Title: 5570999, Exportin-2 in Aedes aegypti

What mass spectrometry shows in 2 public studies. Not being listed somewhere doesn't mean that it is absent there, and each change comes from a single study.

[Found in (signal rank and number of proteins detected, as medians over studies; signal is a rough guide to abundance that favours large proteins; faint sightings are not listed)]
* embryo (Aedes aegypti with Wolbachia pipientis)	#230 of 1000 (1 study)
* Aag-2 cells	#380 of 1400 (1 study)
* Aag-2 cells (Aedes aegypti with Chikungunya virus)	#370 of 1300 (1 study)
* testis (Aedes aegypti with Wolbachia pipientis)	#750 of 2400 (1 study)

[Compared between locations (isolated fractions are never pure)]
* Aedes aegypti | early embryo vs testis | 2.1x higher (n=3)